**Dpp10 (Inactive dipeptidyl peptidase 10), Mus musculus**

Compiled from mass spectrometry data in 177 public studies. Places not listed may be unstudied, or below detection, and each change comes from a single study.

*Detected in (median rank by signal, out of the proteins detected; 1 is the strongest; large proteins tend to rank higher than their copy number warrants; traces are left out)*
- prefrontal cortex [no. 300 of 5600 (4 studies, 280 to 530)]
- thalamus [no. 530 of 5200 (2 studies, 250 to 810)]
- medial prefrontal cortex [no. 390 of 2400 (1 study)]
- cerebral cortex [no. 560 of 4500 (15 studies, middle half 480 to 880)]
- cortex [no. 610 of 3400 (4 studies, 320 to 1000)]
- motor cortex [no. 520 of 2100 (1 study)]
- corpus callosum [no. 870 of 5100 (2 studies, 530 to 1200)]
- brain [no. 820 of 4400 (41 studies, middle half 580 to 1300)]
- striatum [no. 920 of 4900 (10 studies, middle half 800 to 990)]
- hypothalamus [no. 850 of 3900 (7 studies, 420 to 1200)]
- ventral tegmental area [no. 840 of 3200 (1 study)]
- hippocampus [no. 1100 of 4200 (43 studies, middle half 800 to 1400)]
- frontal cortex [no. 1300 of 5400 (2 studies, 1200 to 1400)]
- medial forebrain bundle [no. 750 of 1500 (1 study)]
- brainstem [no. 1400 of 5000 (2 studies)]
- mixed forebrain culture [no. 1100 of 3300 (1 study)]
- nucleus accumbens [no. 870 of 1700 (4 studies, 690 to 1000)]
- caudate putamen [no. 820 of 1500 (1 study)]
- forebrain [no. 2000 of 7600 (1 study)]
- cerebellum [no. 1700 of 5500 (9 studies, middle half 1300 to 1800)]
- ventral mesencephalon [no. 940 of 1500 (1 study)]
- Purkinje cells [no. 1300 of 2600 (1 study)]
- cortico-hippocampal neurons [no. 1600 of 3800 (1 study)]
- primary neurons [no. 2500 of 9200 (1 study)]
- olfactory bulb [no. 1800 of 4800 (2 studies, 1700 to 1900)]
- hippocampal neurons [no. 2400 of 8000 (1 study)]
- cortical neurons [no. 2500 of 6900 (3 studies, 2100 to 4600)]
- cultured hippocampal neurons [no. 2000 of 4400 (1 study)]
- spinal cord [no. 2100 of 3300 (3 studies, 1400 to 2500)]
- hippocampal graft (Homo sapiens with Mus musculus) [no. 3400 of 7600 (1 study)]
- circle of Willis [no. 2500 of 4000 (1 study)]
- midbrain [no. 3200 of 5100 (1 study)]
- retina [no. 4000 of 7500 (2 studies, 3500 to 4400)]
- forebrain excitatory neurons [no. 3200 of 4700 (1 study)]
- brain endothelial cells [no. 4200 of 7200 (1 study)]
- large intestine [no. 4300 of 7300 (1 study)]
- stomach [no. 4200 of 7100 (1 study)]

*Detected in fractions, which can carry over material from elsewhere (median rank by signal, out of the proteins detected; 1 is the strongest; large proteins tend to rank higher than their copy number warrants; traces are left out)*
- forebrain, integral membranes [no. 130 of 1900 (1 study)]
- brain, extracellular vesicles [no. 160 of 1700 (4 studies, 130 to 340)]
- hippocampus, autophagic vesicles [no. 190 of 1800 (1 study)]
- brain, synaptic vesicles [no. 270 of 3100 (1 study)]
- brain, synaptoneurosomes [no. 320 of 4300 (1 study)]
- cerebral cortex, synaptoneurosomes [no. 380 of 5500 (2 studies, 330 to 430)]
- brain, membranes [no. 360 of 3900 (3 studies, 340 to 820)]
- striatum, extracellular vesicles [no. 180 of 790 (1 study)]
- cerebral cortex, synaptosomes [no. 530 of 6400 (2 studies, 470 to 580)]
- striatum synaptosomes, synaptosomes [no. 340 of 2500 (1 study)]
- cerebral cortex, synaptic membranes [no. 250 of 1100 (1 study)]
- striatum, synaptosomes [no. 740 of 7800 (1 study)]
- synaptosomes [no. 480 of 3000 (1 study)]
- brain, synaptosomes [no. 370 of 1800 (1 study)]
- prefrontal cortex, synaptic membranes [no. 510 of 3100 (1 study)]
- hippocampus, synaptosomes [no. 740 of 4800 (5 studies, 420 to 1100)]
- striatum, synaptic membranes [no. 560 of 2700 (2 studies, 320 to 790)]
- hippocampus, synaptic membranes [no. 620 of 2900 (1 study)]
- cerebellum, synaptic membranes [no. 650 of 3000 (1 study)]
- hippocampus, FACS-sorted mossy fiber synaptosomes [no. 650 of 2400 (1 study)]
- hippocampus, P2 membrane fraction [no. 710 of 2900 (1 study)]
- brain, mitochondria [no. 770 of 3100 (1 study)]
- inferior colliculus, synaptosome-enriched P2 fraction [no. 1100 of 4700 (1 study)]
- cerebral cortex, cytosol [no. 1600 of 8200 (1 study)]
- cortical neuron neurites, neurites [no. 1200 of 4500 (1 study)]

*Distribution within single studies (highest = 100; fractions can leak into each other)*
- brain 100, kidney 14, liver 12
- cerebral cortex 100, cerebellum 67, hippocampus 47
- brain 100, liver 19, kidney 17
- brain 100, stomach 20, subcutaneous white adipose tissue 16, gonadal adipose tissue 16, down to large intestine 13
- frontal cortex 100, striatum 89, tectum 67, hippocampus 67, down to cerebellum 47

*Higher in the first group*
- brain of C57BL/6J mice | 4 weeks vs 1 week of age | 2.4× (n=9)
- CD11b-positive microglia isolated from cerebrum of mice | APP NL-G-F knock-in vs wild type, 12 months old | 2.8× (n=3)
- mouse MIN6 pancreatic beta-cells | Tmed6 knockdown vs control | 1.7× (n=4)

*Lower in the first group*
- cerebellum of adult mice | insulin glargine vs vehicle, in Atm knockout | 1.6× (n=3)

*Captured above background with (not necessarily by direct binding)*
- streptavidin pull-downs of biotinylated proteins from isolated cortical blood vessels of adult mice with astrocyte-specific AAV expression | astrocyte TurboID endfoot pull-down vs tdTomato control pull-down, both PBS-injected | 2.9× (n=3)
- streptavidin pull-downs of biotinylated proteins from isolated cortical blood vessels of adult mice with astrocyte-specific AAV expression | astrocyte TurboID endfoot pull-down vs tdTomato control pull-down, both LPS-injected | 5.3× (n=3)
- cerebellum homogenates of 5-week-old mice | photosensitizer compound 2 vs control compound | 21× (n=3)
- biotin-labeled proteins enriched from mouse cerebellum after in vivo photo-proximity labeling with GRID2 nanobody Nb381-DBF and labeling reagent 2 | light irradiation (100 mA) vs no light | 22× (n=2)
- biotin-labeled proteins enriched from mouse cerebellum after in vivo photo-proximity labeling with GRID2 nanobody Nb381-DBF and labeling reagent 3 (Hyd-PEG4-dBt) | light irradiation (100 mA) vs no light | 3.4× (n=2)
- biotin-labeled proteins enriched from mouse cerebellum after in vivo photo-proximity labeling with GRID2 nanobody Nb381-DBF and labeling reagent 3 (Hyd-PEG4-dBt) | light irradiation (50 mA) vs no light | 2.2× (n=2)
- biotin-labeled proteins enriched from mouse cerebellum after in vivo photo-proximity labeling with labeling reagent 2 | Nb381-DBF (GRID2-targeted) vs MBF-COOH photosensitizer | 13× (n=2)

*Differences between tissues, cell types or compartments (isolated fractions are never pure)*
- Mus musculus | isolated brain endothelial cells vs full brain tissue | 230× lower (n=4)
- Mus musculus | cerebellum vs frontal cortex | 2.2× lower (n=8)
- Mus musculus | cranial vs spinal motor neurons, both untreated at 0 h | 2.5× higher (n=2)
- Mus musculus | hippocampus vs cerebral cortex | 2.3× lower (n=16)
- Mus musculus | kidney vs brain | 7× lower (n=2)
- Mus musculus | kidney vs brain | 6× lower (n=2)
- Mus musculus | liver vs brain | 8.7× lower (n=2)
- Mus musculus | liver vs brain | 5.3× lower (n=2)